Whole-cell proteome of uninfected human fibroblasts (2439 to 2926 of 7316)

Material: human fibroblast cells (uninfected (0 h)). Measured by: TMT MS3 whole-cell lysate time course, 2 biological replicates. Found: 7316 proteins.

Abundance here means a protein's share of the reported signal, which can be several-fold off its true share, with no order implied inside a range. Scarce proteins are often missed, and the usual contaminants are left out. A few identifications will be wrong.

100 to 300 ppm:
- ABCB7
- ACAA1
- ACOT2
- ACTR10
- ADAM10
- AGRN
- AK3
- AKAP8L
- AKR7A2
- AKT1
- AP3S1
- APIP
- APP
- ARFGAP2
- ARID5B
- ARPC5L
- ATAD3A
- ATP6V0D1
- BAG5
- BAG6
- BCAT2
- BGN
- BLVRA
- BMP1
- BRAP
- BTAF1
- BUB1B
- CAND2
- CBFB
- CCDC186
- CCDC80
- CDC42EP3
- CEP131
- CHMP1B
- CHMP2A
- CLTA
- COMMD9
- COPZ1
- CPNE2
- CPSF7
- CROCC
- CSTF3
- CTDSPL2
- CTSA
- DCAF13
- DENND10
- DENND1A
- DENND3
- DNM1
- DNPEP
- DNTTIP1
- DOP1B
- DSE
- DVL2
- EDEM3
- EFR3A
- EHMT2
- ELP2
- EML3
- ENO2
- EWSR1
- EXD2
- FABP3
- FAM177A1
- FAS
- FHIP2A
- FNTA
- FRMD6
- FYTTD1
- GATD3
- GCC1
- GGCT
- GIT2
- GMPPA
- GNA11
- GNAQ
- GNB4
- GNL2
- GOLGA1
- GPATCH4
- GPHN
- GPX8
- GRAMD2B
- GTF2F1
- HABP4
- HAGH
- HEATR5A
- HELZ2
- HMBS
- HMGCS1
- HMGN1
- INPP5K
- INTS4
- INTS9
- IQSEC2
- IRAK4
- IRF2BP1
- IRF2BP2
- ITSN2
- KLC4
- KPNA6
- LAS1L
- LEMD2
- LRCH1
- LUC7L
- LZTS2
- MAGOHB
- MAN2A1
- MARK2
- MBNL1
- METAP1
- METTL3
- MICALL2
- MRPS15
- MRPS22
- MRPS31
- MRPS9
- MSH3
- NAA25
- NAB2
- NACC1
- NAXE
- NCEH1
- NDUFS2
- NELFE
- NFAT5
- NIF3L1
- NOC2L
- NOP16
- NRP1
- NUB1
- OBSL1
- OSBPL5
- OSTF1
- OXSR1
- PAF1
- PARN
- PARP9
- PCGF2
- PDCD10
- PFN2
- PHF14
- PHF5A
- PIK3CA
- PIP5K1C
- PKD2
- PLCB1
- PLEKHA5
- PLEKHO2
- PMM2
- POFUT1
- PPM1B
- PPM1F
- PPP2R5E
- PPP3CA
- PPP4R3A
- PQBP1
- PRCP
- PRDX3
- PRPSAP1
- PSME3IP1
- PTGES3
- PTGS2
- PUS1
- PYCR1
- PYM1
- RAB11B
- RAB23
- RALBP1
- RAP1A
- RASA4
- RBM19
- RBM27
- RBM33
- RCC1
- REXO4
- RPL38
- RPRD2
- RPS15
- RRM2
- S100A13
- SAMD9
- SBNO1
- SF3B5
- SGPL1
- SH2D4A
- SLC25A1
- SLC25A13
- SMAP2
- SNRPD3
- SNX18
- SNX27
- SNX29
- SPAG5
- SPTBN2
- SQSTM1
- SRPK2
- SRSF5
- STAM2
- STAU2
- STIM1
- STRIP1
- STXBP5
- SURF4
- TACC3
- TAF7
- TAX1BP1
- TBC1D8B
- TBL1XR1
- TCAF1
- TEP1
- TK1
- TNFRSF11B
- TOR1AIP2
- TP53BP2
- TPMT
- TRAPPC13
- TRIM47
- TRPV2
- TSC1
- TSFM
- TTC17
- TTC27
- UBA3
- UBA5
- UBE2K
- UBLCP1
- UBR7
- UQCRB
- USP48
- UTP25
- VASN
- VPS16
- VPS41
- VPS53
- VPS8
- VTA1
- WASHC2C
- WDR33
- WDR7
- WTAP
- YME1L1
- YY1
- ZNF330
- ZNF512

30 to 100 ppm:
- AEBP1
- AFF4
- AK1
- ALDH16A1
- ALDH1B1
- ALDOC
- ANKRD28
- ANP32E
- AP3M1
- APC
- APOOL
- ARID2
- ARL6IP5
- ATG2B
- ATG7
- ATP6V0A1
- BCAR3
- BCAT1
- BIN3
- BLTP3B
- BLVRB
- BRD2
- BRD7
- BROX
- CCDC43
- CCPG1
- CCS
- CD151
- CDK5RAP2
- CDKAL1
- CDR2L
- CEP55
- CHD8
- CHLSN
- CHMP4A
- CHMP5
- CIZ1
- CNOT10
- COPS7A
- COPZ2
- CORO7
- CTIF
- CWC27
- CYLD
- DEK
- DENND4A
- DHX37
- DLGAP4
- DNAJC2
- DPYD
- EP300
- ETFDH
- EXOSC7
- FAM91A1
- FANCI
- FCHSD2
- FDFT1
- FMR1
- FN3KRP
- FOXK1
- FTH1
- GAB1
- GALK1
- GALNT10
- GATAD2A
- GLUL
- GNAO1
- GOLM2
- GOSR2
- GPATCH1
- GPNMB
- GPSM1
- GRHPR
- GSTK1
- GYG1
- HEATR3
- HERC2
- HIBADH
- HIBCH
- HM13
- HMGA1
- HMOX2
- HSD17B11
- IFIT5
- INPP4B
- IPO11
- IST1
- KCMF1
- KIF20B
- KIF7
- LANCL2
- LRWD1
- LSM2
- LYN
- MADD
- MAGED1
- MALT1
- MAP3K20
- MAPK7
- MARK3
- MBD2
- MGAT1
- MINPP1
- MIX23
- MLH1
- MMP2
- MRPL12
- MRPL46
- MSI2
- MXRA8
- MYG1
- NCALD
- NCAPG2
- NCK1
- NCOA5
- NDRG1
- NDUFA9
- NDUFS3
- NDUFV1
- NELFB
- NKRF
- NOL8
- NUDCD1
- NUDT9
- NUP58
- OTULIN
- PAK3
- PALS2
- PAXX
- PCYT2
- PDE1C
- PDE4DIP
- PDLIM2
- PFDN5
- PIK3R4
- PMPCA
- POGZ
- POLR1G
- PPIC
- PPIL2
- PPP3CB
- PPP4R3B
- PPP6R2
- PSMB2
- PSMD10
- PSMD7
- PTPA
- PTPRK
- QDPR
- RABGAP1L
- RABGEF1
- RALGPS2
- RANBP3
- RASA2
- RBM42
- RETSAT
- RNF214
- RNF25
- RNGTT
- ROBO1
- RPS23
- RPS27
- RPTOR
- RPUSD2
- RRAS2
- RRP15
- RRP9
- RTCA
- SAP18
- SCAF1
- SCAMP4
- SCPEP1
- SCUBE3
- SEMA5A
- SETD2
- SETX
- SGSH
- SH3BP1
- SH3GLB2
- SLC25A31
- SMAD4
- SMARCD2
- SMG8
- SNAPIN
- SNRNP27
- SNRNP40
- SNRPB2
- SORD
- SPAST
- SPTLC2
- SRA1
- SRFBP1
- SSH1
- STAT5A
- STK38
- STOML2
- STX5
- TAOK2
- TAP2
- TATDN1
- TBC1D10B
- TBX3
- TCF25
- TCIRG1
- TERF2IP
- TEX2
- THUMPD3
- TIGAR
- TIMP3
- TIPRL
- TNRC6A
- TOM1L2
- TOMM22
- TOR1A
- TOR1B
- TRAPPC11
- TRIM5
- TRMT6
- TSC2
- TTC39C
- TTK
- TXNDC17
- UBE2Q1
- UCHL3
- UPP1
- USP11
- UTP18
- UTP6
- VAV2
- VPS11
- VPS29
- VPS50
- VPS51
- WAC
- WDR36
- XYLT1
- YES1
- YIPF3
- YIPF5
- ZC3HC1
- ZEB1
- ZMYM4
- ZMYND11